Title: Proteome of mouse morula-stage embryos [1-381 of 5345]

Mouse embryos at the morula stage, a compacted ball of blastomeres formed before cavitation, were lysed whole for low-input proteomics. Inside and outside cells of the morula begin to diverge toward the inner cell mass and the trophectoderm.

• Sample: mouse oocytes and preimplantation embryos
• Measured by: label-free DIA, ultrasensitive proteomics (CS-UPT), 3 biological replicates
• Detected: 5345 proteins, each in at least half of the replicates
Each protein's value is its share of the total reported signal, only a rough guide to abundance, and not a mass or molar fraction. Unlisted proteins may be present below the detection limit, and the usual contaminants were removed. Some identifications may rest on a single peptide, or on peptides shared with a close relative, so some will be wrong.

• Ldhb	19000 ppm
• Padi6	19000 ppm
• Ooep	17000 ppm
• Zp3	15000 ppm
• Prdx1	13000 ppm
• Actbl2	12000 ppm
• Dnmt1	12000 ppm
• Hsp90ab1	11000 ppm
• Hspa8	9500 ppm
• Pla2g4c	9400 ppm
• Tubb4b	9300 ppm
• Nlrp14	9200 ppm
• Bpgm	7300 ppm
• Uhrf1	7200 ppm
• Akr1b1	6700 ppm
• Tle6	6400 ppm
• Ubb/Ubc	6300 ppm
• Actc1	6100 ppm
• Zp2	6100 ppm
• Zbed3	5800 ppm
• Pecr	5600 ppm
• Rdx	5300 ppm
• Uchl1	5300 ppm
• Ezhip	5300 ppm
• Hist1h2bp	5200 ppm
• Spin1	5000 ppm
• Ckb	4900 ppm
• Khdc3	4800 ppm
• Tuba1a	4800 ppm
• Zp1	4700 ppm
• Pkm	4600 ppm
• Ywhaz	4500 ppm
• Pebp1	4400 ppm
• Ldha	4200 ppm
• Prdx2	4200 ppm
• Hsp90b1	4100 ppm
• G6pdx	4100 ppm
• H4c1	4000 ppm
• Impdh2	4000 ppm
• Hspd1	3900 ppm
• Nlrp4f	3900 ppm
• Ube2d3	3800 ppm
• Eef2	3800 ppm
• Nudt5	3700 ppm
• H3c1/H3c2	3600 ppm
• Nlrp5	3600 ppm
• Hspe1	3500 ppm
• Phaf1	3400 ppm, found in 2 of 3
• Sugp1	3300 ppm
• Aass	3300 ppm
• Akr1a1	3200 ppm
• Prdx4	3200 ppm
• Cfl1	3200 ppm
• Ywhag	3100 ppm
• Cltc	3100 ppm
• Cryl1	3000 ppm
• Aldh9a1	3000 ppm
• H1-3	2900 ppm
• Anxa7	2900 ppm
• Acat1	2800 ppm
• Aldoa	2800 ppm
• Gyg1	2700 ppm
• Sugt1	2700 ppm
• Paox	2700 ppm
• Npm2	2600 ppm
• Eif4a1	2600 ppm
• Atp5f1a	2600 ppm
• Ogdh	2600 ppm
• Ran	2600 ppm
• Eef1a1	2500 ppm
• Cs	2400 ppm
• Hspa9	2400 ppm
• Nlrp9b	2400 ppm
• Aldh2	2400 ppm
• Actg1	2200 ppm
• Ppia	2200 ppm
• Srsf1	2200 ppm
• Dld	2200 ppm
• Gdpd1	2100 ppm
• Gapdh	2100 ppm
• Ywhab	2100 ppm
• Prdx5	2000 ppm
• Nlrp4a	2000 ppm
• Isyna1	2000 ppm
• Hsph1	2000 ppm
• Adss2	2000 ppm
• Kpnb1	2000 ppm
• Rps25	1900 ppm
• Mdh2	1900 ppm
• Mvp	1900 ppm
• Cct3	1900 ppm
• Vcp	1900 ppm
• Gsta1	1900 ppm
• Dppa5a	1800 ppm
• Hspa5	1800 ppm
• Sod1	1800 ppm
• Nudc	1800 ppm
• Gdi2	1800 ppm
• Dlst	1700 ppm
• Lcp1	1700 ppm
• Pdia3	1700 ppm
• Eno1	1700 ppm
• Uba1	1700 ppm
• Slc25a31	1700 ppm
• Slc25a5	1600 ppm
• H2ac4/H2ac6/H2ac7/…	1600 ppm
• Aldh7a1	1600 ppm
• Tubb6	1600 ppm
• Rps9	1600 ppm
• Gsta4	1600 ppm
• Nsf	1600 ppm
• Eef1d	1500 ppm
• Arg2	1500 ppm
• Rufy1	1500 ppm
• Gstm5	1500 ppm
• Cand1	1500 ppm
• Slc25a3	1500 ppm
• Hsp90aa1	1500 ppm
• Cct8	1500 ppm
• Pa2g4	1500 ppm
• Atp5f1b	1500 ppm
• Rpl7a	1500 ppm
• Bcl2l10	1400 ppm
• Gda	1400 ppm
• Cct7	1400 ppm
• Plaa	1400 ppm
• Rpl6	1400 ppm
• Guf1	1300 ppm
• Ywhae	1300 ppm
• Rpl13	1300 ppm
• Tpd52	1300 ppm
• Idh3a	1300 ppm
• Rpl18	1300 ppm
• Ak4	1300 ppm
• Rps14	1300 ppm
• Phb1	1200 ppm
• Psmd5	1200 ppm
• Ak2	1200 ppm
• Rpl7	1200 ppm
• Pcna	1200 ppm
• Ggct	1200 ppm
• Phb2	1200 ppm
• Stip1	1200 ppm
• Actb	1200 ppm
• Eef1g	1200 ppm
• Wdr1	1200 ppm
• Hspa4	1100 ppm
• Pcbp1	1100 ppm
• Kpna2	1100 ppm
• Arhgdia	1100 ppm
• Cul1	1100 ppm
• Rpsa	1100 ppm
• Copa	1100 ppm
• Tcp1	1100 ppm
• Nsfl1c	1100 ppm
• Mdh1	1100 ppm
• Miox	1100 ppm
• Immt	1000 ppm
• Rps4x	1000 ppm
• Mtmr14	1000 ppm
• Gmds	1000 ppm
• Tmem14c	1000 ppm
• Rabl3	1000 ppm
• Tkt	1000 ppm
• Fahd2a	1000 ppm
• Acox3	1000 ppm
• Dnm1l	990 ppm
• Rpl3	980 ppm
• Vat1	980 ppm
• Galm	960 ppm
• Oas1d	950 ppm
• Rpl31	950 ppm
• P4hb	950 ppm
• Pabpc1	950 ppm
• Ddb1	940 ppm
• Hnrnpk	940 ppm
• Tubb5	920 ppm
• Lonp1	920 ppm
• St13	910 ppm
• Akr7a2	910 ppm
• Otub1	910 ppm
• Rps23	890 ppm
• Rps11	890 ppm
• Calm1/Calm2/Calm3	880 ppm
• Rpl8	880 ppm
• Rab11b	880 ppm
• Gpd1l	880 ppm
• Pdcd5	870 ppm
• Rpl22	850 ppm
• Nap1l4	850 ppm
• Rps16	850 ppm
• Hnrnpa2b1	840 ppm
• Apeh	840 ppm
• Rhot1	830 ppm
• Hsd17b4	830 ppm
• Rgn	830 ppm
• Rps18	830 ppm
• Lsm3	820 ppm
• Thop1	820 ppm
• Rpl29	810 ppm
• Cct2	810 ppm
• Rpl23a	810 ppm
• Afg3l2	810 ppm
• Alpg	810 ppm
• Cep162	810 ppm
• Rpl27	810 ppm
• Tubb4a	800 ppm
• Nlrp4e	800 ppm
• Pgs1	800 ppm
• Pycr3	790 ppm
• Rps6	780 ppm
• Pafah1b3	780 ppm
• Rpl35a	780 ppm
• Psmb6	770 ppm
• Fau	760 ppm
• Tubb2a	760 ppm
• Myl6	760 ppm
• Ddx3x	760 ppm
• Skp1	750 ppm
• Marchf5	750 ppm
• Rps5	750 ppm
• Rps26	750 ppm
• Cct6a	750 ppm
• Fh	740 ppm
• Ncl	740 ppm
• Kbtbd8	730 ppm
• Npm1	720 ppm
• Ahcy	720 ppm
• Rpl14	720 ppm
• Rack1	720 ppm
• Nipsnap2	710 ppm
• Rpl4	710 ppm
• Ppa1	710 ppm
• Rpl27a	710 ppm
• Srm	700 ppm
• Rab14	700 ppm
• Gpi	700 ppm
• Prdx3	690 ppm
• Ddx5	690 ppm
• Rpl15	690 ppm
• Atp5mf	690 ppm
• Eloc	680 ppm
• Rps7	680 ppm
• Sh3bgrl3	670 ppm
• Atp5po	670 ppm
• Pgk1	670 ppm
• Vdac3	660 ppm
• Hadhb	660 ppm
• Ldhc	660 ppm
• Arf5	660 ppm
• Rps3a	650 ppm
• Rab6a	650 ppm
• Hnrnpu	650 ppm
• Gatd3	650 ppm
• Eef1b	650 ppm
• Copb2	650 ppm
• Tomm34	640 ppm
• Rpl12	630 ppm
• Mecr	620 ppm
• Racgap1	620 ppm
• Park7	620 ppm
• Map4	620 ppm
• Tubb2b	620 ppm
• Nasp	620 ppm
• Tpi1	620 ppm
• Rpl19	620 ppm
• Phgdh	620 ppm
• Acp1	620 ppm
• Ywhaq	610 ppm
• Pank2	610 ppm
• Naxe	610 ppm
• Fkbp1a	610 ppm
• Eif3a	610 ppm
• Eif6	610 ppm
• Rps3	600 ppm
• Lrrc47	600 ppm
• Rps19	600 ppm
• Tbc1d15	590 ppm
• Pafah1b1	590 ppm
• Trim28	590 ppm
• Pdcd6ip	590 ppm
• Ddx19a	590 ppm
• Hnrnpc	580 ppm
• Psmd9	580 ppm
• Hnrnpa1	580 ppm
• Tfam	580 ppm
• Ppp2r1a	580 ppm
• Nme1	580 ppm
• Clint1	580 ppm
• Cops4	570 ppm
• Rpl11	570 ppm
• Srsf3	570 ppm
• Rps8	570 ppm
• Myl12b	560 ppm
• Pgls	560 ppm
• Rpl17	560 ppm
• Grhpr	560 ppm
• Rplp0	560 ppm
• Rab7a	560 ppm
• Uqcrfs1	560 ppm
• Atp5if1	550 ppm
• Pdhb	550 ppm
• Atp5f1c	550 ppm
• Cox4i1	550 ppm
• Obsl1	550 ppm
• Glrx	550 ppm
• Atp6v1b2	550 ppm
• Eif2s2	550 ppm
• Crym	540 ppm
• Aldh4a1	540 ppm
• Cpt2	540 ppm
• Dnaja1	530 ppm
• Uqcrc1	530 ppm
• Flnb	530 ppm
• Chchd3	530 ppm
• Hint1	530 ppm
• Eprs1	530 ppm
• Bub1b	520 ppm
• Ube2m	520 ppm
• Cfl2	510 ppm
• Hmgb1	510 ppm
• Anp32a	510 ppm
• Vapa	510 ppm
• Fam151a	510 ppm
• Ube2v1	510 ppm
• Dcakd	510 ppm
• Iars1	500 ppm
• Fabp5	500 ppm
• Rac1	500 ppm
• Get3	500 ppm
• Fkbp4	500 ppm
• Tcl1b2	500 ppm
• Sumo2	500 ppm
• Pdha1	490 ppm
• Pls1	490 ppm
• Rars1	490 ppm
• Eif2s1	480 ppm
• Rps13	480 ppm
• Ddx21	480 ppm
• Snx12	480 ppm
• Aifm1	480 ppm
• Ipo7	480 ppm
• Khdc1a/Khdc1c	480 ppm
• Dlat	480 ppm
• Arcn1	480 ppm
• Ecpas	470 ppm
• Mat2a	470 ppm
• Psma1	470 ppm
• Psma7	470 ppm
• Ube2i	470 ppm
• Larp4	460 ppm
• Dync1h1	460 ppm
• Ubxn1	460 ppm
• Ddt	460 ppm
• Carhsp1	450 ppm
• Uqcrc2	450 ppm
• Ddx39b	450 ppm
• Eif2s3y	450 ppm
• Nolc1	450 ppm
• Tpt1	450 ppm
• Znf496	450 ppm
• H1-5	450 ppm
• Tuba3a	450 ppm
• Capza1	450 ppm
• Sfpq	450 ppm
• Myh9	450 ppm
• Rpl24	450 ppm
• Cox6c	440 ppm
• Set	440 ppm
• Vta1	440 ppm
• Cycs	440 ppm
• Vdac2	440 ppm
• Cdo1	440 ppm
• Eea1	440 ppm
• Ruvbl2	440 ppm
• Adrm1	440 ppm
• Cse1l	440 ppm
• Rps20	440 ppm
• Gbe1	440 ppm
• Rpl13a	430 ppm
• Myh10	430 ppm

Alongside the persisting maternal proteins, the core histones H2B, H3.1 and H4 and the nucleotide-synthesis enzyme Impdh2 appear among the most abundant proteins. This fits the rising number of nuclei in the embryo.